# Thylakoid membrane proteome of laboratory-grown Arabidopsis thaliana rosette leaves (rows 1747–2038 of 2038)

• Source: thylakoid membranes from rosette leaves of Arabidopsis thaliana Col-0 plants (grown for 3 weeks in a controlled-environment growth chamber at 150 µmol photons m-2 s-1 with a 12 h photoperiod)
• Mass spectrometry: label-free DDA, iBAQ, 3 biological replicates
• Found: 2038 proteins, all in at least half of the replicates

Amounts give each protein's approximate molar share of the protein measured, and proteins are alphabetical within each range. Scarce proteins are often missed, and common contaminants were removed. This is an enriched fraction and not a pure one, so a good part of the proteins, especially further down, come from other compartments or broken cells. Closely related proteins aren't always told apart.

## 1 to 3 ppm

| Gene | Protein | Known location |
| --- | --- | --- |
| AAC2 | ADP,ATP carrier protein 2, mitochondrial | mitochondrion |
| ACO3/ACO1 | Aconitate hydratase 3, mitochondrial | mitochondrion and cytoplasm |
| AMPD | AMP deaminase | membrane and microsome membrane |
| AP5M | AP-5 complex subunit mu | cytoplasmic vesicle membrane |
| APR1 | 5'-adenylylsulfate reductase 1, chloroplastic | plastid and chloroplast |
| APY2 | Apyrase 2 | Golgi and membrane |
| At1g08530 | Chitinase-like protein |  |
| At1g30630 | Coatomer subunit epsilon-1 | cytoplasm and Golgi |
| At1g55280 | At1g55280 |  |
| At1g65020 | At1g65020 |  |
| At1g69250 | Nuclear transport factor 2 (NTF2) family protein with RNA binding (RRM-RBD-RNP motifs) domain-containing protein |  |
| At1g70730/At1g23190 | Probable phosphoglucomutase, cytoplasmic 2 | cytoplasm |
| At1g77122 | At1g77122 |  |
| At2g19870 | rRNA methyltransferase 1, mitochondrial |  |
| At2g20330 | At2g20330/F11A3.12 |  |
| At2g25910 | 3'-5' exonuclease domain-containing protein / K homology domain-containing protein / KH domain-containing protein |  |
| At2g37990 | Ribosome biogenesis regulatory protein homolog | nucleus |
| At2g44760 | Dihydroorotate dehydrogenase (DUF3598) |  |
| At3g18860 | AT3g18860/MCB22_3 |  |
| At3g25150 | AT3g25150/MJL12_9 |  |
| At3g27230 | At3g27230 |  |
| At3g49601 | Pre-mRNA-splicing factor |  |
| At3g57890 | TBCC domain-containing protein 1 |  |
| At4g02470 | AAA-type ATPase family protein |  |
| At4g20750 | AT4g20760/F21C20_110 |  |
| At4g25730 | Putative rRNA methyltransferase |  |
| At4g28400 | Probable protein phosphatase 2C 58 |  |
| At4g28450 | DDB1- and CUL4-associated factor 13 |  |
| At4g38550 | Phospholipase-like protein (PEARLI 4) family protein |  |
| At5g02740 | At5g02740 |  |
| At5g20660 | Zn-dependent exopeptidases superfamily protein |  |
| At5g64030 | Probable methyltransferase PMT26 | Golgi |
| At5g66420 | AT5g66420/K1F13_7 |  |
| ATO | Splicing factor SF3a60 homolog | nucleus |
| ATR2 | NADPH--cytochrome P450 reductase 2 | endoplasmic reticulum |
| BASS4 | Probable sodium/metabolite cotransporter BASS4, chloroplastic | membrane and plastid |
| BLH1 | BEL1-like homeodomain protein 1 | nucleus |
| CBSCBSPB4/CBSCBSPB5 | CBS domain-containing protein CBSCBSPB4 | membrane |
| CCT4 | T-complex protein 1 subunit delta | cytoplasm |
| CER26 | Protein ECERIFERUM 26 | cytoplasm and cytosol |
| CHR11/CHR17 | ISWI chromatin-remodeling complex ATPase CHR11 | nucleus |
| CLPR4 | ATP-dependent Clp protease proteolytic subunit-related protein 4, chloroplastic | plastid and chloroplast |
| CPN60B2 | Chaperonin 60 subunit beta 2, chloroplastic | plastid and chloroplast |
| CPX1 | Coproporphyrinogen-III oxidase 1, chloroplastic | plastid and chloroplast |
| EIF(ISO)4E | Eukaryotic translation initiation factor isoform 4E |  |
| EIF(ISO)4G2 | Eukaryotic translation initiation factor isoform 4G-2 |  |
| EIF4G | Eukaryotic translation initiation factor 4G |  |
| EMB1865 | CRS1 / YhbY (CRM) domain-containing protein |  |
| EMB2247 | Valine--tRNA ligase, chloroplastic/mitochondrial 2 | plastid and chloroplast |
| EMB2765 | P-loop containing nucleoside triphosphate hydrolases superfamily protein |  |
| EXO70D2 | Exocyst subunit Exo70 family protein |  |
| EXO70H7 | Exocyst subunit Exo70 family protein |  |
| FKBP62 | Peptidyl-prolyl cis-trans isomerase FKBP62 | cytoplasm and nucleus |
| FLOT1/FLOT2 | Flotillin-like protein 1 | cell membrane and membrane |
| FLS1 | Flavonol synthase/flavanone 3-hydroxylase | cytoplasm and nucleus |
| FTSH3 | ATP-dependent zinc metalloprotease FTSH 3, mitochondrial | mitochondrion |
| FTSH9 | ATP-dependent zinc metalloprotease FTSH 9, chloroplastic | plastid and chloroplast |
| FTSHI3 | Probable inactive ATP-dependent zinc metalloprotease FTSHI 3, chloroplastic | plastid and chloroplast |
| FTSHI5 | Probable inactive ATP-dependent zinc metalloprotease FTSHI 5, chloroplastic | plastid and chloroplast |
| G6PD1 | Glucose-6-phosphate 1-dehydrogenase 1, chloroplastic | plastid and chloroplast |
| GAMMA-ADR | AP-1 complex subunit gamma-1 | Golgi and cytoplasmic vesicle |
| GATB | Glutamyl-tRNA(Gln) amidotransferase subunit B, chloroplastic/mitochondrial | mitochondrion and plastid |
| GAUT9 | Probable galacturonosyltransferase 9 | Golgi |
| GB210 | Nuclear pore complex protein GP210 | nucleus and nuclear pore complex |
| GLL23 | Inactive GDSL esterase/lipase-like protein 23 | endoplasmic reticulum |
| GRXS17 | Monothiol glutaredoxin-S17 | cytoplasm |
| HSP70-6 | Heat shock 70 kDa protein 6, chloroplastic | plastid and chloroplast |
| IBR3 | Probable acyl-CoA dehydrogenase IBR3 | peroxisome |
| IMB4 | ARM repeat superfamily protein |  |
| KIN14H | Kinesin-like protein KIN-14H |  |
| LCAT1 | Lecithin-cholesterol acyltransferase-like 1 | membrane |
| LCB1 | Long chain base biosynthesis protein 1 | endoplasmic reticulum |
| MFP2 | Peroxisomal fatty acid beta-oxidation multifunctional protein MFP2 | glyoxysome and peroxisome |
| MNS3 | Mannosyl-oligosaccharide 1,2-alpha-mannosidase MNS3 | Golgi |
| MRL1 | Pentatricopeptide repeat-containing protein MRL1, chloroplastic | plastid and chloroplast |
| MSR1 | Protein MANNAN SYNTHESIS-RELATED 1 | Golgi |
| NAD-ME2 | NAD-dependent malic enzyme 2, mitochondrial | mitochondrion |
| NMD3 | 60S ribosomal export protein NMD3 |  |
| NOP2A | 25S rRNA (cytosine-C(5))-methyltransferase NOP2A | nucleus and nucleolus |
| NOP5-1 | Probable nucleolar protein 5-1 | nucleus and nucleolus |
| NOT11 | CCR4-NOT transcription complex subunit 11 |  |
| NSF | Vesicle-fusing ATPase | cytoplasm |
| NUA | Nuclear-pore anchor | nucleus and nuclear pore complex |
| NUP58 | Nuclear pore complex protein NUP58 | nucleus and nuclear pore complex |
| NUP98A | Nuclear pore complex protein NUP98A | nucleus and nuclear pore complex |
| OEP64 | Outer envelope protein 64, chloroplastic | plastid and chloroplast |
| OVA1 | Methionine--tRNA ligase, chloroplastic/mitochondrial | plastid and chloroplast |
| P5CSB | Delta-1-pyrroline-5-carboxylate synthase B |  |
| PAPP5 | Serine/threonine-protein phosphatase 5 | endoplasmic reticulum and nucleus |
| PDS5A | Sister chromatid cohesion protein PDS5 homolog A | nucleus |
| PFK1/PFK6 | ATP-dependent 6-phosphofructokinase 1 | cytoplasm |
| PMDH1 | Malate dehydrogenase 1, peroxisomal | peroxisome |
| PME3 | Pectinesterase/pectinesterase inhibitor 3 | secreted and extracellular space |
| PNG1 | Peptide-N(4)-(N-acetyl-beta-glucosaminyl)asparagine amidase | cytoplasm |
| PP2AA3 | Serine/threonine-protein phosphatase 2A 65 kDa regulatory subunit A gamma isoform | cytoplasm and cytosol |
| PPC2 | Phosphoenolpyruvate carboxylase 2 | cytoplasm |
| RACK1C/RACK1B | Small ribosomal subunit protein RACK1x |  |
| RH35/RH43 | DEAD-box ATP-dependent RNA helicase 35 |  |
| RH53 | DEAD-box ATP-dependent RNA helicase 53, mitochondrial | mitochondrion |
| RNR1 | Ribonuclease II, chloroplastic/mitochondrial | mitochondrion and plastid |
| RPN5A/RPN5B | 26S proteasome non-ATPase regulatory subunit 12 homolog A | cytoplasm and nucleus |
| SBT1.8 | Subtilisin-like protease SBT1.8 | secreted |
| SCYL2B/SCYL2A | SCY1-like protein 2 B | Golgi and prevacuolar compartment membrane |
| SDH2-1/SDH2-2 | Succinate dehydrogenase [ubiquinone] iron-sulfur subunit 1, mitochondrial | mitochondrion |
| SEC15B | Exocyst complex component SEC15B | cytoplasm and cytosol |
| SEC24C | Protein transport protein SEC24 C | cytoplasmic vesicle and copii-coated vesicle membrane |
| SEC5A/SEC5B | Exocyst complex component SEC5A | cytoplasm and cytosol |
| SEC8 | Exocyst complex component SEC8 | cytoplasm and cytosol |
| SMC4 | Structural maintenance of chromosomes protein 4 | nucleus |
| SNF4 | Sucrose nonfermenting 4-like protein | nucleus and cytoplasm |
| SPS2 | Solanesyl diphosphate synthase 2, chloroplastic | plastid and chloroplast |
| SQS1 | Squalene synthase 1 | endoplasmic reticulum |
| SS3 | Starch synthase 3, chloroplastic/amyloplastic | plastid and chloroplast |
| SYP71 | Syntaxin-71 | membrane |
| TAAC | Thylakoid ADP,ATP carrier protein, chloroplastic | plastid and chloroplast |
| TPR1/TPL | Topless-related protein 1 | nucleus |
| TPS7 | Probable alpha,alpha-trehalose-phosphate synthase [UDP-forming] 7 |  |
| TWD40-2 | Transducin/WD40 repeat-like superfamily protein |  |
| TWN2 | Valine--tRNA ligase, mitochondrial 1 | mitochondrion and cytoplasm |
| U2AF65B | Splicing factor U2af large subunit B | nucleus |
| UBP12 | Ubiquitin C-terminal hydrolase 12 |  |
| VLN4 | Villin-4 | cytoplasm and cytoskeleton |
| VPS36 | Vacuolar protein sorting-associated protein 36 | endosome |
| WDR12 | Ribosome biogenesis protein WDR12 homolog | nucleus and nucleolus |
| ycf2-A | Protein Ycf2 | plastid and chloroplast |

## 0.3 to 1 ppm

| Symbol | Protein | Known location |
| --- | --- | --- |
| ABC1 | Protein ABC transporter 1, mitochondrial | mitochondrion |
| ABCC14/ABCC4 | ABC transporter C family member 14 | membrane |
| ABCI8 | Iron-sulfur cluster assembly SufBD family protein ABCI8, chloroplastic | plastid and chloroplast |
| ABH1 | Nuclear cap-binding protein subunit 1 | nucleus and cytoplasm |
| ACA1 | Calcium-transporting ATPase 1 | plastid and chloroplast |
| ACBP4 | Acyl-CoA-binding domain-containing protein 4 | cytoplasm |
| ADG2 | Glucose-1-phosphate adenylyltransferase large subunit 1, chloroplastic | plastid and chloroplast |
| AED1 | Aspartyl protease AED1 | secreted and extracellular space |
| AKHSDH1 | Bifunctional aspartokinase/homoserine dehydrogenase 1, chloroplastic | plastid and chloroplast |
| ALDH22A1 | Aldehyde dehydrogenase 22A1 | secreted |
| APUM24 | Pumilio homolog 24 | nucleus and nucleolus |
| ARP4 | Actin-related protein 4 | nucleus and cytoplasm |
| ASN2 | Asparagine synthetase [glutamine-hydrolyzing] 2 |  |
| At1g09900 | Pentatricopeptide repeat-containing protein At1g09900 |  |
| At1g10490 | RNA cytidine acetyltransferase 1 | nucleus and nucleolus |
| At1g10580 | Pre-mRNA-processing factor 17 |  |
| At1g18440 | Peptidyl-tRNA hydrolase, chloroplastic | plastid and chloroplast |
| At1g20970 | Calponin-like domain protein |  |
| At1g23180 | ARM repeat superfamily protein |  |
| At1g31730 | AP-4 complex subunit epsilon | Golgi and membrane |
| At1g35220 | FAM91 carboxy-terminus protein |  |
| At1g50140 | P-loop containing nucleoside triphosphate hydrolases superfamily protein |  |
| At1g52780 | RING-type E3 ubiquitin transferase |  |
| At1g60070 | AP-1 complex subunit gamma-2 | Golgi and cytoplasmic vesicle |
| At1g67680 | Signal recognition particle subunit SRP72 |  |
| At1g73180 | Eukaryotic translation initiation factor 2A |  |
| At2g01220 | Nucleotidylyl transferase superfamily protein |  |
| At2g18330 | AAA-type ATPase family protein |  |
| At2g37230 | Large ribosomal subunit protein mL102 (rPPR5) | mitochondrion |
| At3g01160 | Pre-rRNA-processing ESF1-like protein |  |
| At3g04650 | AT3g04650/F7O18_13 |  |
| At3g06530 | Uncharacterized protein At3g06530 | nucleus and nucleolus |
| At3g17900 | AT3g17900/MEB5_12 |  |
| At3g21540 | Transducin family protein / WD-40 repeat family protein |  |
| At3g59040 | Pentatricopeptide repeat-containing protein At3g59040 |  |
| At4g11860 | FAM63A-like protein (DUF544) |  |
| At4g13780 | Methionine--tRNA ligase, cytoplasmic | cytoplasm and cytosol |
| At4g32285/At2g25430 | Probable clathrin assembly protein At4g32285 | membrane and clathrin-coated pit |
| At4g36210 | Transmembrane/coiled-coil protein (DUF726) |  |
| At5g14050 | U3 small nucleolar RNA-associated protein 18 homolog | nucleus and nucleolus |
| At5g17530 | phosphoglucomutase (alpha-D-glucose-1,6-bisphosphate-dependent) |  |
| At5g20200 | Nucleoporin-like protein |  |
| At5g42220 | AT5g42220/K5J14_2 |  |
| At5g49555 | Pyridine nucleotide-disulfide oxidoreductase domain-containing protein 2 |  |
| ATEH2 | Calcium-binding EF hand family protein |  |
| BCE2 | Lipoamide acyltransferase component of branched-chain alpha-keto acid dehydrogenase complex, mitochondrial | mitochondrion |
| BIG3 | Brefeldin A-inhibited guanine nucleotide-exchange protein 3 | cytoplasm and cytosol |
| BPG2 | GTP-binding protein BRASSINAZOLE INSENSITIVE PALE GREEN 2, chloroplastic | plastid and chloroplast |
| BRIX1-1/BRIX1-2 | Ribosome biogenesis protein BRX1 homolog 1 | nucleus and nucleolus |
| BRM | ATP-dependent helicase BRM | nucleus |
| CAMTA3 | Calmodulin-binding transcription activator 3 | nucleus |
| CAND1 | Cullin-associated NEDD8-dissociated protein 1 |  |
| CARB | Carbamoyl phosphate synthase arginine-specific large chain, chloroplastic | plastid and chloroplast |
| CASP | Protein CASP | Golgi |
| CCT2 | T-complex protein 1 subunit beta | cytoplasm |
| CESA3 | Cellulose synthase A catalytic subunit 3 [UDP-forming] | cell membrane and Golgi |
| CLASP | CLIP-associated protein | cytoplasm and cytoskeleton |
| COG4 | Conserved oligomeric Golgi complex subunit 4 | Golgi |
| CSLE1 | Cellulose synthase-like protein E1 | Golgi |
| CSN4 | COP9 signalosome complex subunit 4 | cytoplasm and nucleus |
| CUL2/At1g43140 | Cullin-2 |  |
| CYP706A4 | Cytochrome P450, family 706, subfamily A, polypeptide 4 |  |
| CYP71B23 | Cytochrome P450 71B23 | membrane |
| CYP72A15 | Cytochrome P450 72A15 | membrane |
| CYP89A9 | Cytochrome P450 89A9 | endoplasmic reticulum |
| DEX1 | Protein DEFECTIVE IN EXINE FORMATION 1 | cell membrane |
| DRG1/DRG2 | Developmentally-regulated G-protein 1 | cytoplasmic vesicle and cytoplasm |
| DRP2A | Dynamin-2A | cytoplasm and cytosol |
| EDS1 | Protein EDS1 | nucleus and cytoplasm |
| EFTS | Elongation factor Ts, mitochondrial | mitochondrion |
| EHD1 | EH domain-containing protein 1 | endosome membrane and cell membrane |
| ERDJ2B | DnaJ protein ERDJ2B | endoplasmic reticulum |
| EXO84B | Exocyst complex component EXO84B | cytoplasm and cytosol |
| F-ATMBP | Myrosinase-binding protein 2 |  |
| F12E4_190 |  |  |
| F1P2.160 | Transcription regulator/ zinc ion binding protein |  |
| FAAH | Fatty acid amide hydrolase | endoplasmic reticulum and cell membrane |
| FIM5 | Fimbrin-5 | cytoplasm and cytoskeleton |
| FTSH4 | ATP-dependent zinc metalloprotease FTSH 4, mitochondrial | mitochondrion |
| FTSHI4 | Probable inactive ATP-dependent zinc metalloprotease FTSHI 4, chloroplastic | plastid and chloroplast |
| GC6 | Golgin candidate 6 | Golgi |
| GDPDL1 | Glycerophosphodiester phosphodiesterase GDPDL1 | cell membrane |
| GLU1 | Ferredoxin-dependent glutamate synthase 1, chloroplastic/mitochondrial | plastid and chloroplast |
| GMII | Alpha-mannosidase 2 | Golgi |
| GNAT7 | GCN5-related N-acetyltransferase 7, chloroplastic | plastid and chloroplast |
| GTE4 | Transcription factor GTE4 | nucleus |
| HDA15 | Histone deacetylase 15 | nucleus and cytoplasm |
| HDC1 | Zinc finger CCCH domain protein |  |
| HIL1 | Triglyceride lipase |  |
| ILA | Protein ILITYHIA |  |
| LA1 | La protein 1 | nucleus and nucleoplasm |
| LARP6B | La-related protein 6B | nucleus |
| LETM1 | Mitochondrial proton/calcium exchanger protein |  |
| MBL20.10 | LETM1-like protein |  |
| MEM1 | C3HC zinc finger-like protein |  |
| MIRO2 | Mitochondrial Rho GTPase 2 | mitochondrion |
| MNJ8.130 | ZPR1 zinc-finger domain protein |  |
| MSJ1.11 | Nuclear protein-like |  |
| MTERF8 | Transcription termination factor MTERF8, chloroplastic | plastid and chloroplast |
| NADK2 | NAD kinase 2, chloroplastic | plastid and chloroplast |
| NOT1 | Transcription regulator |  |
| NRPB1 | DNA-directed RNA polymerase II subunit RPB1 | nucleus |
| NUP1 | Nuclear pore complex protein NUP1 | nucleus and nuclear pore complex |
| NUP133 | Nuclear pore complex protein NUP133 | nucleus and nuclear pore complex |
| NUP160 | Nuclear pore complex protein NUP160 | nucleus and nuclear pore complex |
| NUP205 | Nuclear pore complex protein NUP205 | nucleus and nuclear pore complex |
| NUP93A | Nuclear pore complex protein NUP93A | nucleus and nuclear pore complex |
| OEP61 | Outer envelope protein 61 | endoplasmic reticulum and plastid |
| PAA1 | Copper-transporting ATPase PAA1, chloroplastic | plastid and chloroplast |
| PAE7/PAE11 | Pectin acetylesterase 7 | secreted and cell wall |
| PAT24 | Protein S-acyltransferase 24 | Golgi and cytoplasmic vesicle membrane |
| PCK1 | Phosphoenolpyruvate carboxykinase (ATP) 1 | cytoplasm |
| PDE327 | FAD/NAD(P)-binding oxidoreductase family protein |  |
| PDIL1-2 | Protein disulfide isomerase-like 1-2 | endoplasmic reticulum |
| PDP3 | PWWP domain-containing protein 3 | nucleus |
| PDR2 | Probable manganese-transporting ATPase PDR2 | endoplasmic reticulum |
| PHOT2 | Phototropin-2 | cell membrane |
| PHS2 | Alpha-glucan phosphorylase 2, cytosolic | cytoplasm |
| PRS5 | Ribose-phosphate pyrophosphokinase 5, chloroplastic | plastid and chloroplast |
| PUB1 | Probable ubiquitin conjugation factor E4 | cytoplasm and nucleus |
| REC3 | Protein REDUCED CHLOROPLAST COVERAGE 3 | nucleus and cytoplasm |
| RH21 | DEAD-box ATP-dependent RNA helicase 21 | cytoplasm and nucleus |
| RH40 | DEAD-box ATP-dependent RNA helicase 40 | nucleus |
| RH52 | DEAD-box ATP-dependent RNA helicase 52 |  |
| RLM3 | Disease resistance protein RLM3 |  |
| RRP5 | rRNA biogenesis protein RRP5 | nucleus and nucleolus |
| SAD2 | Importin beta-like SAD2 | cytoplasm and nucleus |
| SAMTL | Mitochondrial substrate carrier family protein |  |
| SBT1.6 | Subtilisin-like protease SBT1.6 |  |
| SOBIR1 | Leucine-rich repeat receptor-like serine/threonine/tyrosine-protein kinase SOBIR1 | cell membrane |
| SPS4 | Sucrose-phosphate synthase 4 |  |
| SPT16 | FACT complex subunit SPT16 | nucleus and chromosome |
| SRK2G/SRK2H | Serine/threonine-protein kinase SRK2G | nucleus |
| SWI3A | SWI/SNF complex subunit SWI3A | nucleus |
| SWO1 | Protein SWOLLEN 1 | nucleus |
| T32B20.g | Tetratricopeptide repeat (TPR)-like superfamily protein |  |
| TASH3 | SH3 domain-containing protein |  |
| TOZ | Protein TORMOZ EMBRYO DEFECTIVE | nucleus and nucleolus |
| TPR3 | Tetratricopeptide repeat (TPR)-like superfamily protein |  |
| TRM9 | tRNA (carboxymethyluridine(34)-5-O)-methyltransferase |  |
| TWD40-1 | Transducin/WD40 repeat-like superfamily protein |  |
| UBA2 | Ubiquitin-activating enzyme E1 2 |  |
| UGP2/UGP1 | UTP--glucose-1-phosphate uridylyltransferase 2 | cytoplasm |
| UPL2 | E3 ubiquitin-protein ligase UPL2 |  |
| UPL3 | E3 ubiquitin-protein ligase UPL3 |  |
| XI-2/XI-B | Myosin-6 | cytoplasm |
| XI-K | Myosin-17 | cytoplasm |
| YUP8H12.12 | At1g05270 |  |

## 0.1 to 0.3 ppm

| Symbol | Protein name | Known location |
| --- | --- | --- |
| ACC1 | Acetyl-CoA carboxylase 1 | cytoplasm and cytosol |
| At1g48090 | Calcium-dependent lipid-binding family protein |  |
| At2g18900 | Transducin/WD40 repeat-like superfamily protein |  |
| At3g58640 | non-specific serine/threonine protein kinase |  |
| At3g62120 | Proline--tRNA ligase, cytoplasmic | cytoplasm and cytosol |
| BIG | Auxin transport protein BIG | membrane |
| BIG2 | Brefeldin A-inhibited guanine nucleotide-exchange protein 2 | cytoplasm and cytosol |
| CALS10/CALS9 | Callose synthase 10 | cell membrane |
| CHC2 | Clathrin heavy chain 2 | cytoplasmic vesicle membrane and membrane |
| CSI1 | Protein CELLULOSE SYNTHASE INTERACTIVE 1 | cell membrane and Golgi |
| DRP3A | Dynamin-related protein 3A | mitochondrion and peroxisome |
| EMB2421 | FAD/NAD(P)-binding oxidoreductase family protein |  |
| GRV2 | DnaJ homolog subfamily C GRV2 | endosome membrane |
| KU80 | ATP-dependent DNA helicase 2 subunit KU80 | nucleus and cytoplasm |
| NRPB2 | DNA-directed RNA polymerase II subunit 2 | nucleus |
| PKL | CHD3-type chromatin-remodeling factor PICKLE | nucleus |
| RRP44A | Exosome complex exonuclease RRP44 homolog A | nucleus |
| SMC1 | Structural maintenance of chromosomes protein 1 | nucleus and chromosome |
| TNO1 | Trans-Golgi network-localized SYP41-interacting protein 1 | Golgi |